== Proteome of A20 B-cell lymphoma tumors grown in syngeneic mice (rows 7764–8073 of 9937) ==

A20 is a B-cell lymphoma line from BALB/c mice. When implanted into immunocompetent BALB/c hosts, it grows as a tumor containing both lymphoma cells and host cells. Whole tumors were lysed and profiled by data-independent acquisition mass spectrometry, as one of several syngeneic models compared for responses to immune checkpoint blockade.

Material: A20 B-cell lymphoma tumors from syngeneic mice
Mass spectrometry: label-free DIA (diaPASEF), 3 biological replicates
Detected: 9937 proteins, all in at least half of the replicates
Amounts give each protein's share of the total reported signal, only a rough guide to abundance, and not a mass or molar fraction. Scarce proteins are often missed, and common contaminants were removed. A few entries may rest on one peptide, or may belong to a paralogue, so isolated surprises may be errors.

Mvk | 3.2 ppm
Fabp7 | 3.2 ppm
Lama5 | 3.2 ppm
Pcgf1 | 3.2 ppm
Smurf2 | 3.2 ppm
Eps8 | 3.2 ppm
Lacc1 | 3.2 ppm
Apod | 3.2 ppm
Klhdc8a | 3.2 ppm
Mybl2 | 3.2 ppm
Dcp1b | 3.2 ppm
Alkbh8 | 3.2 ppm
Mettl25b | 3.2 ppm
Znf319 | 3.2 ppm
Exoc6b | 3.2 ppm
Lama2 | 3.2 ppm
Elapor2 | 3.2 ppm
Lta | 3.2 ppm
Fbxl4 | 3.2 ppm
Chst11 | 3.2 ppm
Zdhhc7 | 3.2 ppm
Taf10 | 3.2 ppm
Dop1a | 3.2 ppm
Esrra | 3.2 ppm
Mapkap1 | 3.2 ppm
Prom1 | 3.2 ppm
Neu3 | 3.2 ppm
Sesn1 | 3.2 ppm
Ubap1 | 3.2 ppm
St7 | 3.2 ppm
Qser1 | 3.2 ppm
Retsat | 3.2 ppm
Epdr1 | 3.2 ppm
P01675 Ig kappa chain V-VI region XRPC 44 | 3.2 ppm
Chst14 | 3.2 ppm
Rcor3 | 3.1 ppm
Abca2 | 3.1 ppm
Slc25a44 | 3.1 ppm
Mrtfa | 3.1 ppm
Chn2 | 3.1 ppm
Bace1 | 3.1 ppm
Erf | 3.1 ppm
Cd4 | 3.1 ppm
Batf | 3.1 ppm
Maff | 3.1 ppm
Mgat4b | 3.1 ppm
Slc39a13 | 3.1 ppm
Arl13b | 3.1 ppm
Snapc4 | 3.1 ppm
Zfp64 | 3.1 ppm
Ski | 3.1 ppm
rp9 | 3.1 ppm
Ppm1l | 3.1 ppm
Ms4a6b | 3.1 ppm
Hivep2 | 3.1 ppm
Fras1 | 3.1 ppm
Hcar2 | 3.1 ppm
Yod1 | 3.1 ppm
Rgl1 | 3.1 ppm
Tlr6 | 3.1 ppm
Crispld2 | 3.1 ppm
Cgn | 3.1 ppm
Slc25a37 | 3.1 ppm
Palm | 3.1 ppm
Q9D9H8 Mitochondrial protein C2orf69 homolog | 3.1 ppm
Wasl | 3.1 ppm
Mier3 | 3.1 ppm
Ticrr | 3.1 ppm
Eef2k | 3.1 ppm
Rab40c | 3.1 ppm
Unc13d | 3.1 ppm
Ppip5k1 | 3.1 ppm
Spop | 3.1 ppm
Klhl20 | 3.1 ppm
Ptpn4 | 3.1 ppm
Nck2 | 3.1 ppm
Laptm5 | 3.1 ppm
Lrr1 | 3.1 ppm
Rad9a | 3.1 ppm
Crlf2 | 3.1 ppm
Mettl25 | 3.1 ppm
Mblac1 | 3.1 ppm
Micos10 | 3.1 ppm
Secisbp2l | 3.1 ppm
Slc5a3 | 3.1 ppm
Mterf1b/Mterf1a | 3.1 ppm
Trdmt1 | 3.1 ppm
Tfap2a | 3.1 ppm
Ampd1 | 3.1 ppm
Etfrf1 | 3.1 ppm
Pdpn | 3 ppm
Gamt | 3 ppm
Pde4a | 3 ppm
Cask | 3 ppm
Taf4b | 3 ppm
Tgfb1i1 | 3 ppm
Fchsd1 | 3 ppm
Nav1 | 3 ppm
Inhbb | 3 ppm
Usb1 | 3 ppm
Otud7b | 3 ppm
Trappc14 | 3 ppm
Rhbdf1 | 3 ppm
Ccdc90b | 3 ppm
Cables2 | 3 ppm
Pld1 | 3 ppm
Tcf12 | 3 ppm
Selenop | 3 ppm
Rdh10 | 3 ppm
Scrn3 | 3 ppm
Tyw3 | 3 ppm
Mst1 | 3 ppm
Swt1 | 3 ppm
Fn3krp | 3 ppm
Coprs | 3 ppm
Aasdh | 3 ppm
Hdac5 | 3 ppm
Abcb1a | 3 ppm
Q922M7 Ashwin | 3 ppm
Gigyf1 | 3 ppm
Tspan15 | 3 ppm
Prr5 | 3 ppm
Gramd1b | 3 ppm
Vcan | 3 ppm
Llgl2 | 3 ppm
Psen2 | 3 ppm
C1s2 | 3 ppm
Appbp2 | 3 ppm
Senp8 | 3 ppm
Siva1 | 3 ppm
Pirb | 3 ppm
Als2cl | 3 ppm
Naip2 | 3 ppm
Slc35g1 | 3 ppm
Msl1 | 3 ppm
Abi2 | 3 ppm
Vwf | 3 ppm
Tm2d2 | 3 ppm
Mnd1 | 3 ppm
Neurl4 | 3 ppm
Zbed4 | 3 ppm
Mgat5 | 3 ppm
Dnal4 | 3 ppm
Rnf157 | 3 ppm
St3gal2 | 2.9 ppm
Ctu1 | 2.9 ppm
Apof | 2.9 ppm
Ipp | 2.9 ppm
Ndst2 | 2.9 ppm
Ppp2r3c | 2.9 ppm
Rwdd2b | 2.9 ppm
Cbx4 | 2.9 ppm
Trmt13 | 2.9 ppm
Gmnn | 2.9 ppm
Pbx3 | 2.9 ppm
Crtc2 | 2.9 ppm
Efcab14 | 2.9 ppm
Stk17b | 2.9 ppm
Kdm6a | 2.9 ppm
Zfp2 | 2.9 ppm
Dgkz | 2.9 ppm
Fam193b | 2.9 ppm
Pcnx3 | 2.9 ppm
Insig2 | 2.9 ppm
Ppp2r5b | 2.9 ppm
Rxra | 2.9 ppm
Lin52 | 2.9 ppm
Mras | 2.9 ppm
Kif14 | 2.9 ppm
Znf513 | 2.9 ppm
Pof1b | 2.9 ppm
Fbxl17 | 2.9 ppm
Dennd5b | 2.9 ppm
Pcnp | 2.9 ppm
Eif4ebp1 | 2.9 ppm
Repin1 | 2.9 ppm
Slc7a2 | 2.9 ppm
Dock4 | 2.9 ppm
Dvl1 | 2.9 ppm
Lpin2 | 2.9 ppm
C5ar1 | 2.9 ppm
Aicda | 2.9 ppm
Tsc22d3 | 2.9 ppm
Adcy5 | 2.9 ppm
Cenpt | 2.9 ppm
Tmem39a | 2.9 ppm
Kctd13 | 2.9 ppm
Slco2a1 | 2.9 ppm
Speg | 2.9 ppm
Gtse1 | 2.9 ppm
Ptpn21 | 2.9 ppm
Gtpbp6 | 2.9 ppm
Paat | 2.8 ppm
Znf710 | 2.8 ppm
Clca2 | 2.8 ppm
F5 | 2.8 ppm
Tpgs1 | 2.8 ppm
Oip5 | 2.8 ppm
Snx21 | 2.8 ppm
Pex39 | 2.8 ppm
Klhl25 | 2.8 ppm
Alox12 | 2.8 ppm
Mest | 2.8 ppm
Cfd | 2.8 ppm
Lifr | 2.8 ppm
Pals1 | 2.8 ppm
Znf691 | 2.8 ppm
Armc7 | 2.8 ppm
Phldb1 | 2.8 ppm
Mcrip2 | 2.8 ppm
Prx | 2.8 ppm
Trim44 | 2.8 ppm
Dmxl2 | 2.8 ppm
Klra2 | 2.8 ppm
Med19 | 2.8 ppm
Smpdl3a | 2.8 ppm
Ly6i | 2.8 ppm
Ikzf5 | 2.8 ppm
Pglyrp2 | 2.8 ppm
Oasl2 | 2.8 ppm
Mapda | 2.8 ppm
Pde1b | 2.8 ppm
Pigl | 2.8 ppm
Ano8 | 2.8 ppm
Pim1 | 2.8 ppm
Rnf149 | 2.8 ppm
Tnfrsf14 | 2.8 ppm
Dst | 2.8 ppm
Rab11fip5 | 2.8 ppm
Klhl2 | 2.8 ppm
Ppp1r35 | 2.8 ppm
Scara3 | 2.8 ppm
Traf3ip1 | 2.8 ppm
Gpr137b | 2.8 ppm
Siglec10 | 2.8 ppm
Ptgir | 2.8 ppm
Adam15 | 2.8 ppm
Arhgap35 | 2.8 ppm
Pced1b | 2.8 ppm
Cd55 | 2.8 ppm
Ankrd39 | 2.8 ppm
Cep135 | 2.8 ppm
Zdhhc18 | 2.8 ppm
Sec14l1 | 2.8 ppm
Q8BGC1 UPF0489 protein C5orf22 homolog | 2.8 ppm
Usp42 | 2.8 ppm
Tns3 | 2.8 ppm
Ercc6 | 2.8 ppm
Parp12 | 2.8 ppm
Prrc2b | 2.8 ppm
Gon4l | 2.8 ppm
Skp2 | 2.8 ppm
Zfp120 | 2.8 ppm
Slc9a8 | 2.8 ppm
Cdc42se2 | 2.8 ppm
Arpin | 2.8 ppm
Phf11 | 2.8 ppm
Tmem219 | 2.8 ppm
Itpkc | 2.8 ppm
Ptx3 | 2.8 ppm
Il33 | 2.8 ppm
Nudt7 | 2.8 ppm
Traf4 | 2.7 ppm
Cbfa2t3 | 2.7 ppm
Lrrc1 | 2.7 ppm
Q80X32 UPF0461 protein C5orf24 homolog | 2.7 ppm
Mctp2 | 2.7 ppm
Aldh1a3 | 2.7 ppm
Cln3 | 2.7 ppm
Btnl9 | 2.7 ppm
Rbmy/Rbmyf9 | 2.7 ppm
Rhbdd2 | 2.7 ppm
Kmt5c | 2.7 ppm
Q5EBG8 Uncharacterized protein C1orf50 homolog | 2.7 ppm
Deptor | 2.7 ppm
Nfatc2 | 2.7 ppm
D3Ertd751e | 2.7 ppm
Lsm14b | 2.7 ppm
Nr4a3 | 2.7 ppm
P01671 Ig kappa chain V-III region PC 7175 | 2.7 ppm
Spindoc | 2.7 ppm
Gprc5b | 2.7 ppm
Pomk | 2.7 ppm
Mpnd | 2.7 ppm
Rgs3 | 2.7 ppm
Stard13 | 2.7 ppm
S1pr2 | 2.7 ppm
Atg16l2 | 2.7 ppm
Smyd4 | 2.7 ppm
Prf1 | 2.7 ppm
Ttc32 | 2.7 ppm
Abhd15 | 2.7 ppm
Ctns | 2.7 ppm
Fbxo21 | 2.7 ppm
Epcam | 2.7 ppm
Rhou | 2.7 ppm
Paip2b | 2.7 ppm
Ptpn18 | 2.7 ppm
Phldb2 | 2.7 ppm
Aif1l | 2.7 ppm
Flywch1 | 2.7 ppm
Atp2b2 | 2.7 ppm
Msrb3 | 2.7 ppm
Ccnd1 | 2.7 ppm
Afg1l | 2.7 ppm
Rnf13 | 2.7 ppm
Polg2 | 2.7 ppm
Taf1c | 2.7 ppm
Rufy4 | 2.7 ppm
Resf1 | 2.7 ppm